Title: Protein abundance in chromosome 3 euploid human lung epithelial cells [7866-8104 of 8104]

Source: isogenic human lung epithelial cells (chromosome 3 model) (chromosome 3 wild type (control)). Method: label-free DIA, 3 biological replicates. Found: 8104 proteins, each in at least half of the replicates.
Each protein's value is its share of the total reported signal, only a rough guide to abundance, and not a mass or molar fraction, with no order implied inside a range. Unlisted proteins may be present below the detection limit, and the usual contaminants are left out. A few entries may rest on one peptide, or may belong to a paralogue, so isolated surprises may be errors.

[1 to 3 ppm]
ADIPOR2 (Adiponectin receptor protein 2) [Q86V24]
ADSS1 (Adenylosuccinate synthetase isozyme 1) [Q8N142]
AMER1 (APC membrane recruitment protein 1) [Q5JTC6]
ANKRD12 (Ankyrin repeat domain-containing protein 12) [Q6UB98]
ANPEP (Aminopeptidase N) [P15144]
ARL10 (ADP-ribosylation factor-like protein 10) [Q8N8L6]
ATP7A (Copper-transporting ATPase 1) [Q04656]
AXIN1 (Axin-1) [O15169]
BBS9 (Protein PTHB1) [Q3SYG4]
BICD1 (Protein bicaudal D homolog 1) [Q96G01]
BNIP3 (BCL2/adenovirus E1B 19 kDa protein-interacting protein 3) [Q12983]
C1orf53 (Uncharacterized protein C1orf53) [Q5VUE5]
C22orf39 (Synaptic plasticity regulator PANTS) [Q6P5X5]
CASP8AP2 (CASP8-associated protein 2) [Q9UKL3]
CBX6 (Chromobox protein homolog 6) [O95503]
CCDC8 (Coiled-coil domain-containing protein 8) [Q9H0W5]
CD99L2 (CD99 antigen-like protein 2) [Q8TCZ2]
CDKN2D (Cyclin-dependent kinase 4 inhibitor D) [P55273]
CEP128 (Centrosomal protein of 128 kDa) [Q6ZU80]
CHFR (E3 ubiquitin-protein ligase CHFR) [Q96EP1]
CNNM2 (Metal transporter CNNM2) [Q9H8M5]
CRABP1 (Cellular retinoic acid-binding protein 1) [P29762]
DENND11 (DENN domain-containing protein 11) [A4D1U4]
DTX3 (Probable E3 ubiquitin-protein ligase DTX3) [Q8N9I9]
EFCAB7 (EF-hand calcium-binding domain-containing protein 7) [A8K855]
EPM2A (Laforin) [O95278]
FBXO5 (F-box only protein 5) [Q9UKT4]
FZD1 (Frizzled-1) [Q9UP38]
GALNT6 (Polypeptide N-acetylgalactosaminyltransferase 6) [Q8NCL4]
GCHFR (GTP cyclohydrolase 1 feedback regulatory protein) [P30047]
GNA12 (Guanine nucleotide-binding protein subunit alpha-12) [Q03113]
GNB5 (Guanine nucleotide-binding protein subunit beta-5) [O14775]
GNPTAB (N-acetylglucosamine-1-phosphotransferase subunits alpha/beta) [Q3T906]
GTDC1 (tRNA-queuosine alpha-mannosyltransferase) [Q4AE62]
GTF3A (Transcription factor IIIA) [Q92664]
HDAC5 (Histone deacetylase 5) [Q9UQL6]
HID1 (Protein HID1) [Q8IV36]
HSD11B2 (11-beta-hydroxysteroid dehydrogenase type 2) [P80365]
IPMK (Inositol polyphosphate multikinase) [Q8NFU5]
ITPKB (Inositol-trisphosphate 3-kinase B) [P27987]
KAT6B (Histone acetyltransferase KAT6B) [Q8WYB5]
KLHDC10 (Kelch domain-containing protein 10) [Q6PID8]
LCOR (Ligand-dependent corepressor) [Q96JN0]
LIPT1 (Lipoyl amidotransferase LIPT1, mitochondrial) [Q9Y234]
MFSD8 (Major facilitator superfamily domain-containing protein 8) [Q8NHS3]
MFSD9 (Major facilitator superfamily domain-containing protein 9) [Q8NBP5]
OSCP1 (Protein OSCP1) [Q8WVF1]
PALM (Paralemmin-1) [O75781]
PARP16 (Protein mono-ADP-ribosyltransferase PARP16) [Q8N5Y8]
PCGF1 (Polycomb group RING finger protein 1) [Q9BSM1]
PHF1 (PHD finger protein 1) [O43189]
PLXND1 (Plexin-D1) [Q9Y4D7]
PPFIBP2 (Liprin-beta-2) [Q8ND30]
PPM1L (Protein phosphatase 1L) [Q5SGD2]
PPP1R12B (Protein phosphatase 1 regulatory subunit 12B) [O60237]
PRDM2 (PR domain zinc finger protein 2) [Q13029]
RAB11FIP2 (Rab11 family-interacting protein 2) [Q7L804]
RAD51D (DNA repair protein RAD51 homolog 4) [O75771]
RFFL (E3 ubiquitin-protein ligase rififylin) [Q8WZ73]
RFXANK (DNA-binding protein RFXANK) [O14593]
RGPD1 (RANBP2-like and GRIP domain-containing protein 1) [P0DJD0]
RIN3 (Ras and Rab interactor 3) [Q8TB24]
RTN1 (Reticulon-1) [Q16799]
RTTN (Rotatin) [Q86VV8]
SLC19A2 (Thiamine transporter 1) [O60779]
SLC25A29 (Mitochondrial basic amino acids transporter) [Q8N8R3]
SLC36A4 (Neutral amino acid uniporter 4) [Q6YBV0]
SLF2 (SMC5-SMC6 complex localization factor protein 2) [Q8IX21]
SLFN13 (Schlafen family member 13) [Q68D06]
SMURF2 (E3 ubiquitin-protein ligase SMURF2) [Q9HAU4]
SNX16 (Sorting nexin-16) [P57768]
SORT1 (Sortilin) [Q99523]
SPIN4 (Spindlin-4) [Q56A73]
STYX (Serine/threonine/tyrosine-interacting protein) [Q8WUJ0]
TARS3 (Threonine--tRNA ligase 2, cytoplasmic) [A2RTX5]
TLR2 (Toll-like receptor 2) [O60603]
TRMT12 (tRNA wybutosine-synthesizing protein 2 homolog) [Q53H54]
TRNP1 (TMF-regulated nuclear protein 1) [Q6NT89]
TTC14 (Tetratricopeptide repeat protein 14) [Q96N46]
VCF1 (Protein VCF1) [Q969W3]
WWOX (WW domain-containing oxidoreductase) [Q9NZC7]
YIPF2 (Protein YIPF2) [Q9BWQ6]
ZBTB45 (Zinc finger and BTB domain-containing protein 45) [Q96K62]
ZFP37 (Zinc finger protein 37 homolog) [Q9Y6Q3]
ZNF22 (Zinc finger protein 22) [P17026]
ZNF280D (Zinc finger protein 280D) [Q6N043]
ZNF417 (Zinc finger protein 417) [Q8TAU3]
ZNF431 (Zinc finger protein 431) [Q8TF32]
ZNF526 (Zinc finger protein 526) [Q8TF50]
ZNF532 (Zinc finger protein 532) [Q9HCE3]
ZNF649 (Zinc finger protein 649) [Q9BS31]
ZNF716 (Zinc finger protein 716) [A6NP11]
ZNF850 (Zinc finger protein 850) [A8MQ14]
ZNHIT1 (Zinc finger HIT domain-containing protein 1) [O43257]

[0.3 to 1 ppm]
ABCD4 (Lysosomal cobalamin transporter ABCD4) [O14678]
ABLIM2 (Actin-binding LIM protein 2) [Q6H8Q1]
ADCY6 (Adenylate cyclase type 6) [O43306]
ANKRD26 (Ankyrin repeat domain-containing protein 26) [Q9UPS8]
ANO8 (Anoctamin-8) [Q9HCE9]
AVPI1 (Arginine vasopressin-induced protein 1) [Q5T686]
BCORL1 (BCL-6 corepressor-like protein 1) [Q5H9F3]
C11orf52 (Uncharacterized protein C11orf52) [Q96A22]
CABLES2 (CDK5 and ABL1 enzyme substrate 2) [Q9BTV7]
CADPS (Calcium-dependent secretion activator 1) [Q9ULU8]
CDKN3 (Cyclin-dependent kinase inhibitor 3) [Q16667]
CEBPG (CCAAT/enhancer-binding protein gamma) [P53567]
CEP63 (Centrosomal protein of 63 kDa) [Q96MT8]
CGRRF1 (Cell growth regulator with RING finger domain protein 1) [Q99675]
CIBAR1 (CBY1-interacting BAR domain-containing protein 1) [A1XBS5]
CLGN (Calmegin) [O14967]
CLIC3 (Chloride intracellular channel protein 3) [O95833]
CNTRL (Centriolin) [Q7Z7A1]
CPEB2 (Cytoplasmic polyadenylation element-binding protein 2) [Q7Z5Q1]
DCAF12 (DDB1- and CUL4-associated factor 12) [Q5T6F0]
DGCR6 (Protein DGCR6) [Q14129]
DKK1 (Dickkopf-related protein 1) [O94907]
DNMT3B (DNA (cytosine-5)-methyltransferase 3B) [Q9UBC3]
DOP1A (Protein DOP1A) [Q5JWR5]
E2F8 (Transcription factor E2F8) [A0AVK6]
ELF3 (ETS-related transcription factor Elf-3) [P78545]
EPHX4 (Epoxide hydrolase 4) [Q8IUS5]
EVL (Ena/VASP-like protein) [Q9UI08]
EXTL2 (Exostosin-like 2) [Q9UBQ6]
FAAH (Fatty-acid amide hydrolase 1) [O00519]
FAM219A (Protein FAM219A) [Q8IW50]
FAM53B (Protein FAM53B) [Q14153]
FAM89B (Leucine repeat adapter protein 25) [Q8N5H3]
FBXO33 (F-box only protein 33) [Q7Z6M2]
FRMD4B (FERM domain-containing protein 4B) [Q9Y2L6]
FRS2 (Fibroblast growth factor receptor substrate 2) [Q8WU20]
FSTL1 (Follistatin-related protein 1) [Q12841]
FUT8 (Alpha-(1,6)-fucosyltransferase) [Q9BYC5]
GAB1 (GRB2-associated-binding protein 1) [Q13480]
GAS1 (Growth arrest-specific protein 1) [P54826]
GLI3 (Transcriptional activator GLI3) [P10071]
GNG4 (Guanine nucleotide-binding protein G(I)/G(S)/G(O) subunit gamma-4) [P50150]
GPR87 (G-protein coupled receptor 87) [Q9BY21]
GPRC5C (G-protein coupled receptor family C group 5 member C) [Q9NQ84]
GSDMC (Gasdermin-C) [Q9BYG8]
HSPG2 (Basement membrane-specific heparan sulfate proteoglycan core protein) [P98160]
IL17RA (Interleukin-17 receptor A) [Q96F46]
ITGB3BP (Centromere protein R) [Q13352]
KLHL9 (Kelch-like protein 9) [Q9P2J3]
KMT5B (Histone-lysine N-methyltransferase KMT5B) [Q4FZB7]
KRTDAP (Keratinocyte differentiation-associated protein) [P60985]
LRIG2 (Leucine-rich repeats and immunoglobulin-like domains protein 2) [O94898]
MCOLN3 (Mucolipin-3) [Q8TDD5]
MOCS1 (Molybdenum cofactor biosynthesis protein 1) [Q9NZB8]
MT3 (Metallothionein-3) [P25713]
N4BP2L2 (NEDD4-binding protein 2-like 2) [Q92802]
N4BP3 (NEDD4-binding protein 3) [O15049]
NBEAL1 (Neurobeachin-like protein 1) [Q6ZS30]
NBL1 (Neuroblastoma suppressor of tumorigenicity 1) [P41271]
NBPF19 (NBPF family member NBPF19) [A0A087WUL8]
NIPA2 (Magnesium transporter NIPA2) [Q8N8Q9]
OGDHL (2-oxoglutarate dehydrogenase-like, mitochondrial) [Q9ULD0]
OTX1 (Homeobox protein OTX1) [P32242]
OVOL2 (Transcription factor Ovo-like 2) [Q9BRP0]
PALMD (Palmdelphin) [Q9NP74]
PCDHGA12 (Protocadherin gamma-A12) [O60330]
PGAP1 (GPI inositol-deacylase) [Q75T13]
PHC1 (Polyhomeotic-like protein 1) [P78364]
PIMREG (Protein PIMREG) [Q9BSJ6]
PLBD1 (Phospholipase B-like 1) [Q6P4A8]
POLM (DNA-directed DNA/RNA polymerase mu) [Q9NP87]
POMT2 (Protein O-mannosyl-transferase 2) [Q9UKY4]
PRDM15 (PR domain zinc finger protein 15) [P57071]
PRKAR1B (cAMP-dependent protein kinase type I-beta regulatory subunit) [P31321]
PRKCQ (Protein kinase C theta type) [Q04759]
PRR15L (Proline-rich protein 15-like protein) [Q9BU68]
RCN3 (Reticulocalbin-3) [Q96D15]
RWDD3 (RWD domain-containing protein 3) [Q9Y3V2]
SARAF (Store-operated calcium entry-associated regulatory factor) [Q96BY9]
SELENOK (Selenoprotein K) [Q9Y6D0]
SEPTIN5 (Septin-5) [Q99719]
SETD9 (SET domain-containing protein 9) [Q8NE22]
SH3RF1 (E3 ubiquitin-protein ligase SH3RF1) [Q7Z6J0]
SHFL (Shiftless antiviral inhibitor of ribosomal frameshifting protein) [Q9NUL5]
SLC10A7 (Sodium/bile acid cotransporter 7) [Q0GE19]
SLC41A1 (Solute carrier family 41 member 1) [Q8IVJ1]
SLC6A6 (Sodium- and chloride-dependent taurine transporter) [P31641]
SLX4 (Structure-specific endonuclease subunit SLX4) [Q8IY92]
SMIM8 (Small integral membrane protein 8) [Q96KF7]
SNX13 (Sorting nexin-13) [Q9Y5W8]
SP4 (Transcription factor Sp4) [Q02446]
STARD13 (StAR-related lipid transfer protein 13) [Q9Y3M8]
STK16 (Serine/threonine-protein kinase 16) [O75716]
STK33 (Serine/threonine-protein kinase 33) [Q9BYT3]
SYBU (Syntabulin) [Q9NX95]
TAF11 (Transcription initiation factor TFIID subunit 11) [Q15544]
TATDN2 (3'-5' RNA nuclease TATDN2) [Q93075]
TMEM131L (Transmembrane protein 131-like) [A2VDJ0]
TMEM175 (Endosomal/lysosomal proton channel TMEM175) [Q9BSA9]
TMEM231 (Transmembrane protein 231) [Q9H6L2]
TNC (Tenascin) [P24821]
TNFAIP1 (BTB/POZ domain-containing adapter for CUL3-mediated RhoA degradation protein 2) [Q13829]
TNFRSF10D (Tumor necrosis factor receptor superfamily member 10D) [Q9UBN6]
TRPV4 (Transient receptor potential cation channel subfamily V member 4) [Q9HBA0]
UBN1 (Ubinuclein-1) [Q9NPG3]
WDFY3 (WD repeat and FYVE domain-containing protein 3) [Q8IZQ1]
WFDC2 (WAP four-disulfide core domain protein 2) [Q14508]
ZBED5 (Zinc finger BED domain-containing protein 5) [Q49AG3]
ZBTB48 (Zinc finger and BTB domain-containing protein 48) [P10074]
ZFP3 (Zinc finger protein 3 homolog) [Q96NJ6]
ZKSCAN4 (Zinc finger protein with KRAB and SCAN domains 4) [Q969J2]
ZNF142 (Zinc finger protein 142) [P52746]
ZNF157 (Zinc finger protein 157) [P51786]
ZNF2 (Zinc finger protein 2) [Q9BSG1]
ZNF219 (Zinc finger protein 219) [Q9P2Y4]
ZNF286A (Zinc finger protein 286A) [Q9HBT8]
ZNF382 (Zinc finger protein 382) [Q96SR6]
ZNF555 (Zinc finger protein 555) [Q8NEP9]
ZNF557 (Zinc finger protein 557) [Q8N988]
ZNF773 (Zinc finger protein 773) [Q6PK81]
ZNF814 (Zinc finger protein 814) [B7Z6K7]
ZNF845 (Zinc finger protein 845) [Q96IR2]
ZNF865 (Zinc finger protein 865) [P0CJ78]
ZSCAN25 (Zinc finger and SCAN domain-containing protein 25) [Q6NSZ9]

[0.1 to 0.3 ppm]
ADCY9 (Adenylate cyclase type 9) [O60503]
ADPRH (ADP-ribosylhydrolase ARH1) [P54922]
APC2 (Adenomatous polyposis coli protein 2) [O95996]
ARMCX2 (Armadillo repeat-containing X-linked protein 2) [Q7L311]
C1orf21 (Uncharacterized protein C1orf21) [Q9H246]
CEND1 (Cell cycle exit and neuronal differentiation protein 1) [Q8N111]
HMGN5 (High mobility group nucleosome-binding domain-containing protein 5) [P82970]
RLIM (E3 ubiquitin-protein ligase RLIM) [Q9NVW2]
SEPSECS (O-phosphoseryl-tRNA(Sec) selenium transferase) [Q9HD40]
SLC12A7 (Solute carrier family 12 member 7) [Q9Y666]
SPRTN (DNA-dependent metalloprotease SPRTN) [Q9H040]
TBCCD1 (TBCC domain-containing protein 1) [Q9NVR7]
TRIM37 (E3 ubiquitin-protein ligase TRIM37) [O94972]
ZNF320 (Zinc finger protein 320) [A2RRD8]
ZNF408 (Zinc finger protein 408) [Q9H9D4]
ZNF597 (Zinc finger protein 597) [Q96LX8]
ZNF664 (Zinc finger protein 664) [Q8N3J9]
ZNF670 (Zinc finger protein 670) [Q9BS34]
ZNF761 (Zinc finger protein 761) [Q86XN6]

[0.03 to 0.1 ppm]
MDFIC (MyoD family inhibitor domain-containing protein) [Q9P1T7]
TENT4A (Terminal nucleotidyltransferase 4A) [Q5XG87]